## Arfgef3, Brefeldin A-inhibited guanine nucleotide-exchange protein 3, Mus musculus [Q3UGY8]

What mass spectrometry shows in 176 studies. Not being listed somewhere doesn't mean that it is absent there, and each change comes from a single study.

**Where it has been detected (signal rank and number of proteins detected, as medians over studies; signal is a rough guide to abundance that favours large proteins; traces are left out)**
thalamus; #840 of 8800 (1 study)
B16 cells; #830 of 5600 (1 study)
cultured hippocampal neurons; #840 of 4400 (1 study)
pancreatic islets; #960 of 5700 (6 studies, 740 to 1500)
NSC-34 cells; #1000 of 6300 (1 study)
primary neurons; #1500 of 9200 (1 study)
lacrimal gland; #650 of 1500 (1 study)
pancreas; #1700 of 7400 (2 studies, 1600 to 1700)
medial prefrontal cortex; #940 of 2400 (1 study)
MIN6 cells; #1500 of 5600 (2 studies, 940 to 2000)
cortical neurons; #1500 of 5500 (6 studies, 490 to 3800)
prefrontal cortex; #1600 of 5600 (4 studies, 600 to 2000)
corpus callosum; #1600 of 5100 (2 studies, 1200 to 1900)
frontal cortex; #1600 of 5400 (2 studies, 960 to 2300)
cortical neurons (Mus musculus with West Nile virus); #1600 of 4800 (1 study)
brain; #1800 of 5500 (38 studies, middle half 1200 to 2600)
N9 microglia; #1900 of 6300 (1 study)
cortex; #1900 of 5400 (2 studies, 1600 to 2100)
hypothalamus; #2000 of 6000 (7 studies, 1200 to 3100)
mixed forebrain culture; #1500 of 3300 (1 study)
submandibular gland; #1700 of 3900 (1 study)
mini-oocytes; #2100 of 6000 (1 study)
hippocampus; #1900 of 4800 (30 studies, middle half 1400 to 2200)
hippocampal CA pyramidal cell layer; #1700 of 3800 (1 study)
dorsal root ganglion; #2500 of 7900 (3 studies, 1200 to 2800)
hippocampal neurons; #2400 of 7300 (2 studies, 1500 to 3300)
ventral tegmental area; #1600 of 3200 (1 study)
cortical GFP-negative cells; #1900 of 4700 (1 study)
sublingual gland; #1800 of 3900 (1 study)
cerebral cortex; #2200 of 5600 (12 studies, middle half 1600 to 2400)
IMG microglial cells; #2600 of 7700 (2 studies, 1200 to 3900)
nucleus accumbens; #2200 of 5400 (1 study)
forebrain excitatory neurons; #2100 of 4700 (1 study)
cortico-hippocampal neurons; #1900 of 3800 (1 study)
glomeruli; #3100 of 9700 (1 study)
dentate gyrus granule cell layer; #2000 of 3700 (1 study)
striatum; #2400 of 5700 (7 studies, 820 to 3000)
proximal colon; #2600 of 5900 (1 study)
Paneth cells; #2300 of 4600 (1 study)
midbrain; #2400 of 5100 (1 study)
Paneth cells (Mus musculus with Salmonella enterica); #2300 of 4600 (1 study)
cerebellum; #2700 of 6000 (7 studies, 1900 to 3500)
retina; #3100 of 7300 (3 studies, 1800 to 5000)
dentate gyrus; #2500 of 4700 (1 study)
distal colon; #2800 of 6000 (1 study)
colon epithelial cells; #3200 of 7300 (2 studies, 1600 to 4700)
bone marrow-derived macrophages; #3000 of 6300 (3 studies, 2400 to 5500)
kidney; #3400 of 8200 (2 studies, 3200 to 3600)
immortalized bone marrow-derived macrophages; #2700 of 4400 (1 study)
gastric epithelial cells; #2800 of 4400 (1 study)
pancreatic epithelial cells; #3100 of 5400 (1 study)
full-grown oocytes; #2800 of 4200 (1 study)
cortical astrocytes; #3600 of 6500 (1 study)
skeletal muscle; #3200 of 4600 (1 study)
stomach; #4000 of 7400 (2 studies, 3300 to 4800)
neural retina; #3700 of 6200 (2 studies, 3300 to 4200)
RAW264.7 cells; #3700 of 6200 (1 study)
Th17 cells; #3700 of 6000 (1 study)
Th2 cells; #4100 of 7200 (2 studies, 3700 to 4400)
ileum; #3800 of 6100 (1 study)
BV-2 cells; #4400 of 8100 (1 study)
colon; #4400 of 8200 (2 studies, 4100 to 4700)
forebrain; #4300 of 7600 (1 study)
B16-F10 cells; #4500 of 7400 (1 study)
sciatic nerve; #4400 of 6800 (2 studies, 4200 to 4600)
intestinal epithelial cells; #4600 of 7300 (1 study)
lung; #4900 of 7900 (3 studies, 4000 to 5500)
large intestine; #5000 of 7300 (1 study)

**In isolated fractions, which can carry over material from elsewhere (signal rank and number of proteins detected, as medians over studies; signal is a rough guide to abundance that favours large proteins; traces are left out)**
cerebral cortex, synaptoneurosomes; #710 of 8600 (1 study)
cerebral cortex, synaptosomes; #1200 of 4800 (1 study)
hippocampus, synaptosomes; #1200 of 4800 (1 study)
cerebral cortex, cytosol; #2300 of 8200 (1 study)
hippocampus, cytosol; #2300 of 7800 (1 study)

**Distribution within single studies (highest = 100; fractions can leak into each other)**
brain 100, liver 36, kidney 25
brain 100, kidney 26, liver 25
dorsal root ganglion 100, dorsal spinal cord 67, sciatic nerve 49

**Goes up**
laser-microdissected brain tissue regions of mice; amyloid plaques of APPPS1-21 mice vs regions of non-transgenic littermates: quantified only in plaques (n=6)
mouse MH22a hepatoma cells; tirapazamine-resistant subline (kept in 5 µM tirapazamine) vs parental line: 1.5-fold (n=3)
oocyte-like cells (mini-oocytes) induced in culture from mouse embryonic stem cells vs fully grown oocytes collected from ovaries of mice; 4F mini-oocytes (day 21) vs in vivo fully grown oocytes: 3-fold (n=3)
oocyte-like cells (mini-oocytes) induced in culture from mouse embryonic stem cells vs fully grown oocytes collected from ovaries of mice; 8F mini-oocytes (day 21) vs in vivo fully grown oocytes: 2.8-fold (n=3)
oocytes isolated from mouse ovaries; postnatal day 5 vs day 2: 3.3-fold (n=6)

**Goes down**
oocytes isolated from mouse ovaries; postnatal day 10 vs day 5: 2.2-fold (n=6)
oocytes isolated from mouse ovaries; postnatal day 15 vs day 10: 6.4-fold (n=6)
sciatic nerve of 4-week-old male mice; spared nerve injury vs sham surgery, 14 days after: 1.7-fold (n=6)

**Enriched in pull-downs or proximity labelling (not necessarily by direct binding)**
immunoprecipitates from adult mouse brain lysates; anti-Gαo immunoprecipitate (GDP-treated lysate) vs control IgG immunoprecipitate: 8.1-fold (n=3)
streptavidin pull-downs from L3-L5 dorsal root ganglia of adult mice fed biotin water; Advillin-Cre TurboID vs Cre-negative control, both given biotin water: 4.7-fold (n=8)

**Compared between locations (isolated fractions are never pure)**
laser-microdissected brain tissue regions of mice; amyloid plaques vs adjacent tissue, in APPPS1-21 mice: 5.1-fold higher (n=6)
Mus musculus; isolated brain endothelial cells vs full brain tissue: 190-fold lower (n=4)
Mus musculus; cTECs vs mTECs: 1.7-fold higher (n=3)
Mus musculus; kidney vs brain: 4.1-fold lower (n=2)
Mus musculus; kidney vs brain: 3.9-fold lower (n=2)
Mus musculus nuclear extract; kidney vs liver, ZT10: 2.3-fold lower (n=3)
Mus musculus; liver vs brain: 2.8-fold lower (n=2)
Mus musculus; liver vs brain: 4-fold lower (n=2)

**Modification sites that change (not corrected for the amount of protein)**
S1736 phosphorylation (Q3UGY8): hippocampus of adult male C57BL/6N mice; pilocarpine-induced status epilepticus vs mock treatment, both 4 h after, diazepam given to both: 1.3-fold higher (n=4)
S2072 phosphorylation (Q3UGY8): isolated pancreatic islets of mice; norepinephrine (30 min) vs untreated: 1.5-fold lower (n=3)
S2096 phosphorylation (Q3UGY8): isolated pancreatic islets of mice; norepinephrine (30 min) vs untreated: 1.4-fold higher (n=3)
S534 phosphorylation (Q3UGY8): cultured hippocampal neurons from mouse embryos (DIV21); high KCl (56 mM, 5 min) vs low KCl (5.6 mM, 5 min): 1.7-fold lower (n=4)
S593 phosphorylation (Q3UGY8): cultured hippocampal neurons from mouse embryos (DIV21); high KCl (56 mM, 5 min) vs low KCl (5.6 mM, 5 min): 1.5-fold lower (n=4)
S655 phosphorylation (Q3UGY8): cultured hippocampal neurons from mouse embryos (DIV21); high KCl (56 mM, 5 min) vs low KCl (5.6 mM, 5 min): 1.7-fold lower (n=4)